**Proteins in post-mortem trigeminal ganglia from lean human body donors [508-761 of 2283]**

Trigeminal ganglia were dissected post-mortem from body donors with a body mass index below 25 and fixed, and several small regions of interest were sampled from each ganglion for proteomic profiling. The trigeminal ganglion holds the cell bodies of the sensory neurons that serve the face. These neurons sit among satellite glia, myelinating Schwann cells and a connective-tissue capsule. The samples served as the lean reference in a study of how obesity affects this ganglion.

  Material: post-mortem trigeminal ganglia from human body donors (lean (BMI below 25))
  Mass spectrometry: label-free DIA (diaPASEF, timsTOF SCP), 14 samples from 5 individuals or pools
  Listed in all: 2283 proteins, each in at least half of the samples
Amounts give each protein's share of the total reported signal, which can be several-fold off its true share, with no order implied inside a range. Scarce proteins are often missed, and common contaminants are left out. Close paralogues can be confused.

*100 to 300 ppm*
  ACAA2 3-ketoacyl-CoA thiolase, mitochondrial [P42765]
  ACOT7 Cytosolic acyl coenzyme A thioester hydrolase [O00154]
  ACTR3 Actin-related protein 3 [P61158]
  ADD2 Beta-adducin [P35612]
  ADH5 Alcohol dehydrogenase class-3 [P11766]
  AIP AH receptor-interacting protein [O00170]
  AK1 Adenylate kinase isoenzyme 1 [P00568]
  AK3 GTP:AMP phosphotransferase AK3, mitochondrial [Q9UIJ7]
  ALAD Delta-aminolevulinic acid dehydratase [P13716]
  ALDH1A3 Retinaldehyde dehydrogenase 3 [P47895]
  ALDH3B1 Aldehyde dehydrogenase family 3 member B1 [P43353]
  ALDH4A1 Delta-1-pyrroline-5-carboxylate dehydrogenase, mitochondrial [P30038]
  ANPEP Aminopeptidase N [P15144]
  AP2A1 AP-2 complex subunit alpha-1 [O95782]
  APEX1 DNA repair nuclease/redox regulator APEX1 [P27695]
  ARL3 ADP-ribosylation factor-like protein 3 [P36405]
  ARPC5 Actin-related protein 2/3 complex subunit 5 [O15511]
  ASPH Aspartyl/asparaginyl beta-hydroxylase [Q12797]
  ATP5F1C ATP synthase F(1) complex subunit gamma, mitochondrial [P36542]
  ATP5ME ATP synthase F(0) complex subunit e, mitochondrial [P56385]
  ATP5PB ATP synthase peripheral stalk subunit b, mitochondrial [P24539]
  ATP6V1B2 V-type proton ATPase subunit B, brain isoform [P21281]
  AVIL Advillin [O75366]
  C1QB Complement C1q subcomponent subunit B [P02746]
  C1S Complement C1s subcomponent [P09871]
  C8B Complement component C8 beta chain [P07358]
  C8G Complement component C8 gamma chain [P07360]
  CADM3 Cell adhesion molecule 3 [Q8N126]
  CAND1 Cullin-associated NEDD8-dissociated protein 1 [Q86VP6]
  CAPN1 Calpain-1 catalytic subunit [P07384]
  CAPN2 Calpain-2 catalytic subunit [P17655]
  CAPZB F-actin-capping protein subunit beta [P47756]
  CCT2 T-complex protein 1 subunit beta [P78371]
  CCT3 T-complex protein 1 subunit gamma [P49368]
  CCT4 T-complex protein 1 subunit delta [P50991]
  CCT5 T-complex protein 1 subunit epsilon [P48643]
  CCT6A T-complex protein 1 subunit zeta [P40227]
  CD14 Monocyte differentiation antigen CD14 [P08571]
  CD47 Leukocyte surface antigen CD47 [Q08722]
  CDC42 Cell division control protein 42 homolog [P60953]
  CFB Complement factor B [P00751]
  CFD Complement factor D [P00746]
  CIRBP Cold-inducible RNA-binding protein [Q14011]
  CKM Creatine kinase M-type [P06732]
  CLIC4 Chloride intracellular channel protein 4 [Q9Y696]
  CMPK1 UMP-CMP kinase [P30085]
  COL8A1 Collagen alpha-1(VIII) chain [P27658]
  COMT Catechol O-methyltransferase [P21964]
  CORO1A Coronin-1A [P31146]
  CORO1B Coronin-1B [Q9BR76]
  CPNE1 Copine-1 [Q99829]
  CPQ Carboxypeptidase Q [Q9Y646]
  CRABP1 Cellular retinoic acid-binding protein 1 [P29762]
  CRYZ Quinone oxidoreductase [Q08257]
  CS Citrate synthase, mitochondrial [O75390]
  CTNNA2 Catenin alpha-2 [P26232]
  CTNNB1 Catenin beta-1 [P35222]
  CTSB Cathepsin B [P07858]
  DCXR L-xylulose reductase [Q7Z4W1]
  DNM1 Dynamin-1 [Q05193]
  DNM3 Dynamin-3 [Q9UQ16]
  DRP2 Dystrophin-related protein 2 [Q13474]
  DSTN Destrin [P60981]
  DYNLL1 Dynein light chain 1, cytoplasmic [P63167]
  DYNLRB1 Dynein light chain roadblock-type 1 [Q9NP97]
  ECH1 Delta(3,5)-Delta(2,4)-dienoyl-CoA isomerase, mitochondrial [Q13011]
  ECHS1 Enoyl-CoA hydratase, mitochondrial [P30084]
  EEF1D Elongation factor 1-delta [P29692]
  EEF1G Elongation factor 1-gamma [P26641]
  EHD4 EH domain-containing protein 4 [Q9H223]
  EIF1B/EIF1 Eukaryotic translation initiation factor 1b [O60739]
  EIF3A Eukaryotic translation initiation factor 3 subunit A [Q14152]
  EIF3F Eukaryotic translation initiation factor 3 subunit F [O00303]
  EIF5 Eukaryotic translation initiation factor 5 [P55010]
  ELAVL1 ELAV-like protein 1 [Q15717]
  EMILIN1 EMILIN-1 [Q9Y6C2]
  ENDOD1 Endonuclease domain-containing 1 protein [O94919]
  ENTPD2 Ectonucleoside triphosphate diphosphohydrolase 2 [Q9Y5L3]
  ERLIN2 Erlin-2 [O94905]
  ESYT1 Extended synaptotagmin-1 [Q9BSJ8]
  ETFA Electron transfer flavoprotein subunit alpha, mitochondrial [P13804]
  ETFB Electron transfer flavoprotein subunit beta [P38117]
  ETHE1 Persulfide dioxygenase ETHE1, mitochondrial [O95571]
  EZR Ezrin [P15311]
  F12 Coagulation factor XII [P00748]
  F13A1 Coagulation factor XIII A chain [P00488]
  FABP4 Fatty acid-binding protein, adipocyte [P15090]
  FASN Fatty acid synthase [P49327]
  FBXO2 F-box only protein 2 [Q9UK22]
  FMOD Fibromodulin [Q06828]
  FOLH1 Glutamate carboxypeptidase 2 [Q04609]
  G6PD Glucose-6-phosphate 1-dehydrogenase [P11413]
  GATM Glycine amidinotransferase, mitochondrial [P50440]
  GET3 ATPase GET3 [O43681]
  GGT5 Glutathione hydrolase 5 proenzyme [P36269]
  GNA11 Guanine nucleotide-binding protein subunit alpha-11 [P29992]
  GNAS Guanine nucleotide-binding protein G(s) subunit alpha isoforms short [P63092]
  GRHPR Glyoxylate reductase/hydroxypyruvate reductase [Q9UBQ7]
  GSTM1 Glutathione S-transferase Mu 1 [P09488]
  GSTO1 Glutathione S-transferase omega-1 [P78417]
  GYG1 Glycogenin-1 [P46976]
  HACD3 Very-long-chain (3R)-3-hydroxyacyl-CoA dehydratase 3 [Q9P035]
  HADH Hydroxyacyl-coenzyme A dehydrogenase, mitochondrial [Q16836]
  HAGH Hydroxyacylglutathione hydrolase, mitochondrial [Q16775]
  HINT1 Adenosine 5'-monophosphoramidase HINT1 [P49773]
  HLA-DRA HLA class II histocompatibility antigen, DR alpha chain [P01903]
  HNRNPC Heterogeneous nuclear ribonucleoproteins C1/C2 [P07910]
  HNRNPF Heterogeneous nuclear ribonucleoprotein F [P52597]
  HNRNPH1 Heterogeneous nuclear ribonucleoprotein H [P31943]
  HNRNPH3 Heterogeneous nuclear ribonucleoprotein H3 [P31942]
  HNRNPR Heterogeneous nuclear ribonucleoprotein R [O43390]
  HNRNPUL2 Heterogeneous nuclear ribonucleoprotein U-like protein 2 [Q1KMD3]
  HSD17B10 3-hydroxyacyl-CoA dehydrogenase type-2 [Q99714]
  HSD17B4 Peroxisomal multifunctional enzyme type 2 [P51659]
  HSPA4 Heat shock 70 kDa protein 4 [P34932]
  IDH1 Isocitrate dehydrogenase [NADP] cytoplasmic [O75874]
  IGHV1-69 Immunoglobulin heavy variable 1-69 [P01742]
  IGHV5-51 Immunoglobulin heavy variable 5-51 [A0A0C4DH38]
  IGKV4-1 Immunoglobulin kappa variable 4-1 [P06312]
  INA Alpha-internexin [Q16352]
  INF2 Inverted formin-2 [Q27J81]
  IQGAP1 Ras GTPase-activating-like protein IQGAP1 [P46940]
  ITGA7 Integrin alpha-7 [Q13683]
  JAM3 Junctional adhesion molecule C [Q9BX67]
  KHSRP Far upstream element-binding protein 2 [Q92945]
  KPNB1 Importin subunit beta-1 [Q14974]
  LAMTOR3 Ragulator complex protein LAMTOR3 [Q9UHA4]
  LAP3 Cytosol aminopeptidase [P28838]
  LBP Lipopolysaccharide-binding protein [P18428]
  LRG1 Leucine-rich alpha-2-glycoprotein [P02750]
  LRP1 Prolow-density lipoprotein receptor-related protein 1 [Q07954]
  LRRC47 Leucine-rich repeat-containing protein 47 [Q8N1G4]
  LTF Lactotransferrin [P02788]
  MAPK1 Mitogen-activated protein kinase 1 [P28482]
  MARCKS Myristoylated alanine-rich C-kinase substrate [P29966]
  MAT2B Methionine adenosyltransferase 2 subunit beta [Q9NZL9]
  MATN2 Matrilin-2 [O00339]
  MB Myoglobin [P02144]
  ME1 NADP-dependent malic enzyme [P48163]
  MGLL Monoglyceride lipase [Q99685]
  MVP Major vault protein [Q14764]
  MYO1B Unconventional myosin-Ib [O43795]
  NAGK N-acetyl-D-glucosamine kinase [Q9UJ70]
  NDUFS3 NADH dehydrogenase [ubiquinone] iron-sulfur protein 3, mitochondrial [O75489]
  NDUFV2 NADH dehydrogenase [ubiquinone] flavoprotein 2, mitochondrial [P19404]
  NIBAN2 Protein Niban 2 [Q96TA1]
  NIPSNAP2 Protein NipSnap homolog 2 [O75323]
  NNMT Nicotinamide N-methyltransferase [P40261]
  NPEPPS Puromycin-sensitive aminopeptidase [P55786]
  NSF Vesicle-fusing ATPase [P46459]
  P4HB Protein disulfide-isomerase [P07237]
  PABPC1 Polyadenylate-binding protein 1 [P11940]
  PAFAH1B3 Platelet-activating factor acetylhydrolase IB subunit alpha1 [Q15102]
  PALM Paralemmin-1 [O75781]
  PALS2 Protein PALS2 [Q9NZW5]
  PARP1 Poly [ADP-ribose] polymerase 1 [P09874]
  PCBP2 Poly(rC)-binding protein 2 [Q15366]
  PCMT1 Protein-L-isoaspartate(D-aspartate) O-methyltransferase [P22061]
  PCYOX1 Prenylcysteine oxidase 1 [Q9UHG3]
  PDCD4 Programmed cell death protein 4 [Q53EL6]
  PDHB Pyruvate dehydrogenase E1 component subunit beta, mitochondrial [P11177]
  PDLIM7 PDZ and LIM domain protein 7 [Q9NR12]
  PEF1 Peflin [Q9UBV8]
  PFKP ATP-dependent 6-phosphofructokinase, platelet type [Q01813]
  PGD 6-phosphogluconate dehydrogenase, decarboxylating [P52209]
  PGRMC2 Membrane-associated progesterone receptor component 2 [O15173]
  PLS3 Plastin-3 [P13797]
  PODN Podocan [Q7Z5L7]
  POTEKP Putative beta-actin-like protein 3 [Q9BYX7]
  PPP2CB Serine/threonine-protein phosphatase 2A catalytic subunit beta isoform [P62714]
  PRAF2 PRA1 family protein 2 [O60831]
  PRKCA Protein kinase C alpha type [P17252]
  PSMC1 26S proteasome regulatory subunit 4 [P62191]
  PSMC3 26S proteasome regulatory subunit 6A [P17980]
  PSME1 Proteasome activator complex subunit 1 [Q06323]
  QKI KH domain-containing RNA-binding protein QKI [Q96PU8]
  RAB11B Ras-related protein Rab-11B [Q15907]
  RAB14 Ras-related protein Rab-14 [P61106]
  RAB2A Ras-related protein Rab-2A [P61019]
  RAB5C Ras-related protein Rab-5C [P51148]
  RAB7A Ras-related protein Rab-7a [P51149]
  RAD23B UV excision repair protein RAD23 homolog B [P54727]
  RALY RNA-binding protein Raly [Q9UKM9]
  RAP1GDS1 Rap1 GTPase-GDP dissociation stimulator 1 [P52306]
  RAP2B Ras-related protein Rap-2b [P61225]
  RPL10 Large ribosomal subunit protein uL16 [P27635]
  RPL15 Large ribosomal subunit protein eL15 [P61313]
  RPL23 Large ribosomal subunit protein uL14 [P62829]
  RPL23A Large ribosomal subunit protein uL23 [P62750]
  RPL3 Large ribosomal subunit protein uL3 [P39023]
  RPL36 Large ribosomal subunit protein eL36 [Q9Y3U8]
  RPL7A Large ribosomal subunit protein eL8 [P62424]
  RPL9 Large ribosomal subunit protein uL6 [P32969]
  RPN1 Dolichyl-diphosphooligosaccharide--protein glycosyltransferase subunit 1 [P04843]
  RPS15A Small ribosomal subunit protein uS8 [P62244]
  RPS18 Small ribosomal subunit protein uS13 [P62269]
  RPS25 Small ribosomal subunit protein eS25 [P62851]
  RPS3A Small ribosomal subunit protein eS1 [P61247]
  RPS6 Small ribosomal subunit protein eS6 [P62753]
  RSU1 Ras suppressor protein 1 [Q15404]
  RTN4 Reticulon-4 [Q9NQC3]
  RUVBL2 RuvB-like 2 [Q9Y230]
  S100A11 Protein S100-A11 [P31949]
  S100A4 Protein S100-A4 [P26447]
  SBDS Ribosome maturation protein SBDS [Q9Y3A5]
  SEPTIN7 Septin-7 [Q16181]
  SEPTIN8 Septin-8 [Q92599]
  SEPTIN9 Septin-9 [Q9UHD8]
  SH3BGRL3 SH3 domain-binding glutamic acid-rich-like protein 3 [Q9H299]
  SIRT2 NAD-dependent protein deacetylase sirtuin-2 [Q8IXJ6]
  SNCG Gamma-synuclein [O76070]
  SNRPB/SNRPN Small nuclear ribonucleoprotein-associated proteins B and B' [P14678]
  SNTB2 Beta-2-syntrophin [Q13425]
  SPARC SPARC [P09486]
  SRSF1 Serine/arginine-rich splicing factor 1 [Q07955]
  SSR1 Translocon-associated protein subunit alpha [P43307]
  SSR4 Translocon-associated protein subunit delta [P51571]
  ST13P4 Putative protein FAM10A4 [Q8IZP2]
  STAB1 Stabilin-1 [Q9NY15]
  STIP1 Stress-induced-phosphoprotein 1 [P31948]
  STT3A Dolichyl-diphosphooligosaccharide--protein glycosyltransferase subunit STT3A [P46977]
  STXBP1 Syntaxin-binding protein 1 [P61764]
  SYNCRIP Heterogeneous nuclear ribonucleoprotein Q [O60506]
  TALDO1 Transaldolase [P37837]
  TGFB1I1 Transforming growth factor beta-1-induced transcript 1 protein [O43294]
  TGM2 Protein-glutamine gamma-glutamyltransferase 2 [P21980]
  THBS4 Thrombospondin-4 [P35443]
  THY1 Thy-1 membrane glycoprotein [P04216]
  TINAGL1 Tubulointerstitial nephritis antigen-like [Q9GZM7]
  TJP1 Tight junction protein 1 [Q07157]
  TLN2 Talin-2 [Q9Y4G6]
  TMED10 Transmembrane emp24 domain-containing protein 10 [P49755]
  TMEM43 Transmembrane protein 43 [Q9BTV4]
  TMPO Lamina-associated polypeptide 2, isoforms beta/gamma [P42167]
  TOLLIP Toll-interacting protein [Q9H0E2]
  TPM4 Tropomyosin alpha-4 chain [P67936]
  TRAPPC3 Trafficking protein particle complex subunit 3 [O43617]
  TUBB2B Tubulin beta-2B chain [Q9BVA1]
  UBE2V1 Ubiquitin-conjugating enzyme E2 variant 1 [Q13404]
  UQCRB Cytochrome b-c1 complex subunit 7 [P14927]
  UQCRC1 Cytochrome b-c1 complex subunit 1, mitochondrial [P31930]
  UQCRFS1 Cytochrome b-c1 complex subunit Rieske, mitochondrial [P47985]
  USP14 Ubiquitin carboxyl-terminal hydrolase 14 [P54578]
  USP5 Ubiquitin carboxyl-terminal hydrolase 5 [P45974]
  VAPA Vesicle-associated membrane protein-associated protein A [Q9P0L0]
  VCAN Versican core protein [P13611]
  VDAC2 Non-selective voltage-gated ion channel VDAC2 [P45880]
  VPS26A Vacuolar protein sorting-associated protein 26A [O75436]
  VPS35 Vacuolar protein sorting-associated protein 35 [Q96QK1]
  VPS4B Vacuolar protein sorting-associated protein 4B [O75351]
  VSNL1 Visinin-like protein 1 [P62760]
  XRCC5 X-ray repair cross-complementing protein 5 [P13010]
  YWHAB 14-3-3 protein beta/alpha [P31946]
  YWHAH 14-3-3 protein eta [Q04917]